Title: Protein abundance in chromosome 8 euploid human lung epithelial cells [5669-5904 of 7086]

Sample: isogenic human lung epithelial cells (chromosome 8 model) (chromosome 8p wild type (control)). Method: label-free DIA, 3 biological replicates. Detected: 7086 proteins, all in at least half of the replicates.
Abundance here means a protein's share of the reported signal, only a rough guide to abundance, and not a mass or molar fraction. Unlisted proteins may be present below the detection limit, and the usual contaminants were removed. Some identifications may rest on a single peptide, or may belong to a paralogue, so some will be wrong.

5669. LARP1B, La-related protein 1B [10 ppm]
5670. FAM120B, Constitutive coactivator of peroxisome proliferator-activated receptor gamma [10 ppm]
5671. CGGBP1, CGG triplet repeat-binding protein 1 [10 ppm]
5672. DEF6, Differentially expressed in FDCP 6 homolog [10 ppm]
5673. TYW5, tRNA wybutosine-synthesizing protein 5 [10 ppm]
5674. NUDT6, Nucleoside diphosphate-linked moiety X motif 6 [10 ppm]
5675. SLC7A11, Cystine/glutamate transporter [10 ppm]
5676. SULF2, Extracellular sulfatase Sulf-2 [10 ppm]
5677. KIF14, Kinesin-like protein KIF14 [10 ppm]
5678. TADA1, Transcriptional adapter 1 [10 ppm]
5679. ZNF740, Zinc finger protein 740 [10 ppm]
5680. MALRD1, MAM and LDL-receptor class A domain-containing protein 1 [10 ppm]
5681. LIG4, DNA ligase 4 [10 ppm]
5682. FSAF1, 40S small subunit processome assembly factor 1 [10 ppm]
5683. SETDB1, Histone-lysine N-methyltransferase SETDB1 [10 ppm]
5684. ZNF579, Zinc finger protein 579 [10 ppm]
5685. NSL1, Kinetochore-associated protein NSL1 homolog [10 ppm]
5686. MED6, Mediator of RNA polymerase II transcription subunit 6 [10 ppm]
5687. CANT1, Soluble calcium-activated nucleotidase 1 [10 ppm]
5688. SLC49A4, Solute carrier family 49 member 4 [10 ppm]
5689. CDCA3, Cell division cycle-associated protein 3 [10 ppm]
5690. NDUFV3, NADH dehydrogenase [ubiquinone] flavoprotein 3, mitochondrial [10 ppm]
5691. DAPP1, Dual adapter for phosphotyrosine and 3-phosphotyrosine and 3-phosphoinositide [10 ppm]
5692. HAUS2, HAUS augmin-like complex subunit 2 [10 ppm]
5693. CNNM4, Metal transporter CNNM4 [10 ppm]
5694. SAV1, Protein salvador homolog 1 [10 ppm]
5695. WDR47, WD repeat-containing protein 47 [10 ppm]
5696. MON1B, Vacuolar fusion protein MON1 homolog B [10 ppm]
5697. SPRY4, Protein sprouty homolog 4 [10 ppm]
5698. FNBP1, Formin-binding protein 1 [10 ppm]
5699. CCNB2, G2/mitotic-specific cyclin-B2 [10 ppm]
5700. IP6K1, Inositol hexakisphosphate kinase 1 [10 ppm]
5701. RAB25, Ras-related protein Rab-25 [10 ppm]
5702. OTUD5, OTU domain-containing protein 5 [10 ppm]
5703. SIRT6, NAD-dependent protein deacylase sirtuin-6 [10 ppm]
5704. MID1IP1, Mid1-interacting protein 1 [10 ppm]
5705. DHRSX, Polyprenol dehydrogenase [10 ppm]
5706. SUDS3, Sin3 histone deacetylase corepressor complex component SDS3 [10 ppm]
5707. SMIM13, Small integral membrane protein 13 [10 ppm]
5708. CAMKK1, Calcium/calmodulin-dependent protein kinase kinase 1 [10 ppm]
5709. TNFRSF10A, Tumor necrosis factor receptor superfamily member 10A [10 ppm]
5710. N4BP1, NEDD4-binding protein 1 [10 ppm]
5711. LMBRD1, Lysosomal cobalamin transport escort protein LMBD1 [10 ppm]
5712. MEN1, Menin [10 ppm]
5713. MED28, Mediator of RNA polymerase II transcription subunit 28 [10 ppm]
5714. BRD8, Bromodomain-containing protein 8 [10 ppm]
5715. MTERF4, Transcription termination factor 4, mitochondrial [10 ppm]
5716. FKBP14, Peptidyl-prolyl cis-trans isomerase FKBP14 [10 ppm]
5717. NDUFAF8, NADH dehydrogenase [ubiquinone] 1 alpha subcomplex assembly factor 8 [10 ppm]
5718. KBTBD4, Kelch repeat and BTB domain-containing protein 4 [10 ppm]
5719. METTL15, 12S rRNA N(4)-cytidine methyltransferase METTL15 [10 ppm]
5720. SULT2B1, Sulfotransferase 2B1 [10 ppm]
5721. NAGLU, Alpha-N-acetylglucosaminidase [10 ppm]
5722. GINS3, DNA replication complex GINS protein PSF3 [10 ppm]
5723. BNIP2, BCL2/adenovirus E1B 19 kDa protein-interacting protein 2 [10 ppm]
5724. LYSMD2, LysM and putative peptidoglycan-binding domain-containing protein 2 [10 ppm]
5725. RINT1, RAD50-interacting protein 1 [10 ppm]
5726. CDYL, Chromodomain Y-like protein [10 ppm]
5727. MLLT11, Protein AF1q [10 ppm]
5728. LATS1, Serine/threonine-protein kinase LATS1 [10 ppm]
5729. MCUB, Calcium uniporter regulatory subunit MCUb, mitochondrial [10 ppm]
5730. METTL17, Ribosome assembly protein METTL17, mitochondrial [10 ppm]
5731. TDP1, Tyrosyl-DNA phosphodiesterase 1 [10 ppm]
5732. PIP4P1, Type 1 phosphatidylinositol 4,5-bisphosphate 4-phosphatase [10 ppm]
5733. TMED3, Transmembrane emp24 domain-containing protein 3 [9.9 ppm]
5734. OTUD7B, OTU domain-containing protein 7B [9.9 ppm]
5735. RUSC1, AP-4 complex accessory subunit RUSC1 [9.9 ppm]
5736. ALG9, Alpha-1,2-mannosyltransferase ALG9 [9.9 ppm]
5737. CLDN12, Claudin-12 [9.9 ppm]
5738. RAD9A, Cell cycle checkpoint control protein RAD9A [9.9 ppm]
5739. TGFB1I1, Transforming growth factor beta-1-induced transcript 1 protein [9.9 ppm]
5740. TNRC6A, Trinucleotide repeat-containing gene 6A protein [9.9 ppm]
5741. RPAP2, Putative RNA polymerase II subunit B1 CTD phosphatase RPAP2 [9.9 ppm]
5742. FAM3A, Protein FAM3A [9.9 ppm]
5743. RIPK2, Receptor-interacting serine/threonine-protein kinase 2 [9.9 ppm]
5744. EIF4EBP2, Eukaryotic translation initiation factor 4E-binding protein 2 [9.8 ppm]
5745. MKNK1, MAP kinase-interacting serine/threonine-protein kinase 1 [9.8 ppm]
5746. TEFM, Transcription elongation factor, mitochondrial [9.8 ppm]
5747. SETX, Probable helicase senataxin [9.8 ppm]
5748. PRELP, Prolargin [9.8 ppm]
5749. CBLC, E3 ubiquitin-protein ligase CBL-C [9.8 ppm]
5750. FKBPL, FK506-binding protein-like [9.8 ppm]
5751. MRGPRG, Mas-related G-protein coupled receptor member G [9.8 ppm]
5752. MCM3AP, Germinal-center associated nuclear protein [9.8 ppm]
5753. SLC12A7, Solute carrier family 12 member 7 [9.8 ppm]
5754. FKRP, Ribitol 5-phosphate transferase FKRP [9.8 ppm]
5755. DTNBP1, Dysbindin [9.8 ppm]
5756. PNMA3, Paraneoplastic antigen Ma3 [9.8 ppm]
5757. TMEM69, Transmembrane protein 69 [9.8 ppm]
5758. OXR1, Oxidation resistance protein 1 [9.8 ppm]
5759. ASAP1, Arf-GAP with SH3 domain, ANK repeat and PH domain-containing protein 1 [9.7 ppm]
5760. CHEK1, Serine/threonine-protein kinase Chk1 [9.7 ppm]
5761. RMND1, Required for meiotic nuclear division protein 1 homolog [9.7 ppm]
5762. SMG5, Nonsense-mediated mRNA decay factor SMG5 [9.7 ppm]
5763. NCOR1, Nuclear receptor corepressor 1 [9.7 ppm]
5764. HAUS7, HAUS augmin-like complex subunit 7 [9.7 ppm]
5765. TTL, Tubulin--tyrosine ligase [9.7 ppm]
5766. GGA3, ADP-ribosylation factor-binding protein GGA3 [9.7 ppm]
5767. TOP3A, DNA topoisomerase 3-alpha [9.7 ppm]
5768. FAM107B, Protein FAM107B [9.7 ppm]
5769. SELENOW, Selenoprotein W [9.7 ppm]
5770. PDRG1, p53 and DNA damage-regulated protein 1 [9.7 ppm]
5771. LPCAT4, Lysophospholipid acyltransferase LPCAT4 [9.6 ppm]
5772. ATF7, Cyclic AMP-dependent transcription factor ATF-7 [9.6 ppm]
5773. CFAP36, Cilia- and flagella-associated protein 36 [9.6 ppm]
5774. GPRIN1, G protein-regulated inducer of neurite outgrowth 1 [9.6 ppm]
5775. GTPBP8, GTP-binding protein 8 [9.6 ppm]
5776. BLOC1S6, Biogenesis of lysosome-related organelles complex 1 subunit 6 [9.6 ppm]
5777. DSCC1, Sister chromatid cohesion protein DCC1 [9.6 ppm]
5778. TRNAU1AP, tRNA selenocysteine 1-associated protein 1 [9.6 ppm]
5779. MTSS2, Protein MTSS 2 [9.6 ppm]
5780. MAU2, MAU2 chromatid cohesion factor homolog [9.6 ppm]
5781. ITSN2, Intersectin-2 [9.6 ppm]
5782. FBXW9, F-box/WD repeat-containing protein 9 [9.6 ppm]
5783. EPM2AIP1, EPM2A-interacting protein 1 [9.6 ppm]
5784. SMOC1, SPARC-related modular calcium-binding protein 1 [9.5 ppm]
5785. SPG11, Spatacsin [9.5 ppm]
5786. PPIP5K1, Inositol hexakisphosphate and diphosphoinositol-pentakisphosphate kinase 1 [9.5 ppm]
5787. CACTIN, Splicing factor Cactin [9.5 ppm]
5788. MIER1, Mesoderm induction early response protein 1 [9.5 ppm]
5789. NAV2, Neuron navigator 2 [9.5 ppm]
5790. ACAD11, Acyl-CoA dehydrogenase family member 11 [9.5 ppm]
5791. RETREG2, Reticulophagy regulator 2 [9.5 ppm]
5792. YAE1, Protein YAE1 homolog [9.5 ppm]
5793. CTNNAL1, Alpha-catulin [9.5 ppm]
5794. KCTD3, BTB/POZ domain-containing protein KCTD3 [9.5 ppm]
5795. RTTN, Rotatin [9.5 ppm]
5796. TGFBRAP1, Transforming growth factor-beta receptor-associated protein 1 [9.5 ppm]
5797. ARHGEF11, Rho guanine nucleotide exchange factor 11 [9.4 ppm]
5798. VPS11, Vacuolar protein sorting-associated protein 11 homolog [9.4 ppm]
5799. TYW3, tRNA wybutosine-synthesizing protein 3 homolog [9.4 ppm]
5800. TEX2, Testis-expressed protein 2 [9.4 ppm]
5801. RBM24/RBM38, RNA-binding protein 24 [9.4 ppm]
5802. DNAL1, Dynein axonemal light chain 1 [9.4 ppm]
5803. ZGPAT, Zinc finger CCCH-type with G patch domain-containing protein [9.4 ppm]
5804. SMARCAL1, SWI/SNF-related matrix-associated actin-dependent regulator of chromatin subfamily A-like protein 1 [9.4 ppm]
5805. TNRC6B, Trinucleotide repeat-containing gene 6B protein [9.4 ppm]
5806. TCTN3, Tectonic-3 [9.4 ppm]
5807. GPR107, Protein GPR107 [9.4 ppm]
5808. RANGRF, Ran guanine nucleotide release factor [9.4 ppm]
5809. NSD2, Histone-lysine N-methyltransferase NSD2 [9.4 ppm]
5810. ZNHIT3, Zinc finger HIT domain-containing protein 3 [9.4 ppm]
5811. IGSF8, Immunoglobulin superfamily member 8 [9.4 ppm]
5812. AMMECR1, Nuclear protein AMMECR1 [9.4 ppm]
5813. OGFOD3, 2-oxoglutarate and iron-dependent oxygenase domain-containing protein 3 [9.4 ppm]
5814. DVL3, Segment polarity protein dishevelled homolog DVL-3 [9.4 ppm]
5815. SLC25A16, Solute carrier family 25 member 16 [9.3 ppm]
5816. BAK1, Bcl-2 homologous antagonist/killer [9.3 ppm]
5817. DHX40, Probable ATP-dependent RNA helicase DHX40 [9.3 ppm]
5818. SKA3, Spindle and kinetochore-associated protein 3 [9.3 ppm]
5819. GLT8D1, Glycosyltransferase 8 domain-containing protein 1 [9.3 ppm]
5820. HLTF, Helicase-like transcription factor [9.3 ppm]
5821. NEIL2, Endonuclease 8-like 2 [9.3 ppm]
5822. CRIM1, Cysteine-rich motor neuron 1 protein [9.3 ppm]
5823. MYCBP2, E3 ubiquitin-protein ligase MYCBP2 [9.3 ppm]
5824. SDHAF1, Succinate dehydrogenase assembly factor 1, mitochondrial [9.3 ppm]
5825. HLCS, Biotin--protein ligase [9.3 ppm]
5826. CPE, Carboxypeptidase E [9.3 ppm]
5827. AKR1C3, Aldo-keto reductase family 1 member C3 [9.3 ppm]
5828. RDH10, Retinol dehydrogenase 10 [9.3 ppm]
5829. EOGT, EGF domain-specific O-linked N-acetylglucosamine transferase [9.3 ppm]
5830. FAM76B, Protein FAM76B [9.2 ppm]
5831. CAPN7, Calpain-7 [9.2 ppm]
5832. BCL2L12, Bcl-2-like protein 12 [9.2 ppm]
5833. TENT4B, Terminal nucleotidyltransferase 4B [9.2 ppm]
5834. NAA80, N-alpha-acetyltransferase 80 [9.2 ppm]
5835. TM7SF2, Delta(14)-sterol reductase TM7SF2 [9.2 ppm]
5836. TEDC1, Tubulin epsilon and delta complex protein 1 [9.2 ppm]
5837. NFIC, Nuclear factor 1 C-type [9.2 ppm]
5838. ALAS1, 5-aminolevulinate synthase, non-specific, mitochondrial [9.2 ppm]
5839. MAP1LC3A, Microtubule-associated protein 1 light chain 3 alpha [9.2 ppm]
5840. TIMM10B, Mitochondrial import inner membrane translocase subunit Tim10 B [9.2 ppm]
5841. ITPRIP, Inositol 1,4,5-trisphosphate receptor-interacting protein [9.2 ppm]
5842. TMEM9, Proton-transporting V-type ATPase complex assembly regulator TMEM9 [9.2 ppm]
5843. FASTKD1, FAST kinase domain-containing protein 1, mitochondrial [9.2 ppm]
5844. WWP2, NEDD4-like E3 ubiquitin-protein ligase WWP2 [9.2 ppm]
5845. TMEM128, Transmembrane protein 128 [9.2 ppm]
5846. KIF18B, Kinesin-like protein KIF18B [9.2 ppm]
5847. RNF170, E3 ubiquitin-protein ligase RNF170 [9.2 ppm]
5848. RAD51C, DNA repair protein RAD51 homolog 3 [9.1 ppm]
5849. CTIF, CBP80/20-dependent translation initiation factor [9.1 ppm]
5850. RNF149, E3 ubiquitin-protein ligase RNF149 [9.1 ppm]
5851. PIAS1, E3 SUMO-protein ligase PIAS1 [9.1 ppm]
5852. TRPC4AP, Short transient receptor potential channel 4-associated protein [9.1 ppm]
5853. KHNYN, Protein KHNYN [9.1 ppm]
5854. INTS15, Integrator complex subunit 15 [9.1 ppm]
5855. CUL7, Cullin-7 [9.1 ppm]
5856. FRA10AC1, Protein FRA10AC1 [9.1 ppm]
5857. RAB43, Ras-related protein Rab-43 [9.1 ppm]
5858. STARD7, StAR-related lipid transfer protein 7, mitochondrial [9.1 ppm]
5859. C2orf69, Mitochondrial protein C2orf69 [9.1 ppm]
5860. USP43, Ubiquitin carboxyl-terminal hydrolase 43 [9 ppm]
5861. BRD7, Bromodomain-containing protein 7 [9 ppm]
5862. TRMT13, tRNA:m(4)X modification enzyme TRM13 homolog [9 ppm]
5863. INAVA, Innate immunity activator protein [9 ppm]
5864. KCTD10, BTB/POZ domain-containing adapter for CUL3-mediated RhoA degradation protein 3 [9 ppm]
5865. AGMAT, Guanidino acid hydrolase, mitochondrial [9 ppm]
5866. MTO1, 5-taurinomethyluridine-[tRNA] synthase subunit MTO1, mitochondrial [9 ppm]
5867. PYGO2, Pygopus homolog 2 [9 ppm]
5868. UQCC6, Ubiquinol-cytochrome c reductase complex assembly factor 6 [9 ppm]
5869. C16orf87, UPF0547 protein C16orf87 [9 ppm]
5870. POLK, DNA polymerase kappa [9 ppm]
5871. RELL1, RELT-like protein 1 [9 ppm]
5872. TEPSIN, AP-4 complex accessory subunit Tepsin [9 ppm]
5873. ENTPD2, Ectonucleoside triphosphate diphosphohydrolase 2 [9 ppm]
5874. ELP6, Elongator complex protein 6 [9 ppm]
5875. NAT1, Arylamine N-acetyltransferase 1 [9 ppm]
5876. PCNT, Pericentrin [9 ppm]
5877. SNX7, Sorting nexin-7 [9 ppm]
5878. ACSS3, Acyl-CoA synthetase short-chain family member 3, mitochondrial [9 ppm]
5879. FAM111A, Serine protease FAM111A [9 ppm]
5880. SMPD1, Sphingomyelin phosphodiesterase [9 ppm]
5881. CYSRT1, Cysteine-rich tail protein 1 [8.9 ppm]
5882. CCHCR1, Coiled-coil alpha-helical rod protein 1 [8.9 ppm]
5883. MB21D2, Nucleotidyltransferase MB21D2 [8.9 ppm]
5884. CDK13, Cyclin-dependent kinase 13 [8.9 ppm]
5885. MIS12, Protein MIS12 homolog [8.9 ppm]
5886. RPS6KA5, Ribosomal protein S6 kinase alpha-5 [8.9 ppm]
5887. ZNF148, Zinc finger protein 148 [8.9 ppm]
5888. ZER1, Protein zer-1 homolog [8.9 ppm]
5889. SLC26A6, Solute carrier family 26 member 6 [8.9 ppm]
5890. NEK6, Serine/threonine-protein kinase Nek6 [8.9 ppm]
5891. ZZEF1, Zinc finger ZZ-type and EF-hand domain-containing protein 1 [8.9 ppm]
5892. CBX8, Chromobox protein homolog 8 [8.9 ppm]
5893. ARV1, Protein ARV1 [8.9 ppm]
5894. KATNAL1, Katanin p60 ATPase-containing subunit A-like 1 [8.9 ppm]
5895. CHCHD7, Coiled-coil-helix-coiled-coil-helix domain-containing protein 7 [8.9 ppm]
5896. MKRN2, E3 ubiquitin-protein ligase makorin-2 [8.9 ppm]
5897. CD99L2, CD99 antigen-like protein 2 [8.9 ppm]
5898. MAPKBP1, Mitogen-activated protein kinase-binding protein 1 [8.9 ppm]
5899. FEM1B, Protein fem-1 homolog B [8.9 ppm]
5900. KDF1, Keratinocyte differentiation factor 1 [8.9 ppm]
5901. TRIM24, Transcription intermediary factor 1-alpha [8.9 ppm]
5902. ZNF609, Zinc finger protein 609 [8.9 ppm]
5903. NDFIP1, NEDD4 family-interacting protein 1 [8.9 ppm]
5904. MINDY3, Ubiquitin carboxyl-terminal hydrolase MINDY-3 [8.8 ppm]